Title: Escherichia coli Phosphoethanolamine transferase EptA (eptA)

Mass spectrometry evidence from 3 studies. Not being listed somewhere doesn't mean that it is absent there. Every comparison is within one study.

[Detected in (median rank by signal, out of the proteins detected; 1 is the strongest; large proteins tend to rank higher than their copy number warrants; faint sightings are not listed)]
  cultured cells (Escherichia coli with Piromyces finnis)	no. 600 of 1600 (1 study)
  biofilm	no. 1700 of 2500 (1 study)

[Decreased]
  stationary phase (22 h) vs exponential phase (3 h) — Escherichia coli BLR(DE3) cells grown in Luria Bertani broth — 4.3-fold (n=5)